== Homo sapiens SLC5A10 – Sodium/mannose cotransporter SLC5A10 [A0PJK1] ==

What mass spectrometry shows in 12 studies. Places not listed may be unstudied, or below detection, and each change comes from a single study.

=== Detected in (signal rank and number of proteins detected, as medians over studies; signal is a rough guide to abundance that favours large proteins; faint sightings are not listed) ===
kidney cortex: #690 of 4600 (2 studies, 630 to 740)
kidney tubulointerstitium: #1600 of 6800 (1 study)
kidney: #1300 of 3600 (6 studies, 1100 to 2300)
kidney tubules: #2200 of 5000 (1 study)

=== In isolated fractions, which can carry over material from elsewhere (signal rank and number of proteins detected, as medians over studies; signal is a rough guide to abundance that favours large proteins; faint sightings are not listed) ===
urine, extracellular vesicles: #680 of 2300 (2 studies, 500 to 850)

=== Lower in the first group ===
adjacent non-tumour kidney tissue from patients with chromophobe renal cell carcinoma | chromophobe renal cell carcinoma tumour vs adjacent healthy kidney tissue | quantified only in healthy kidney (n=10)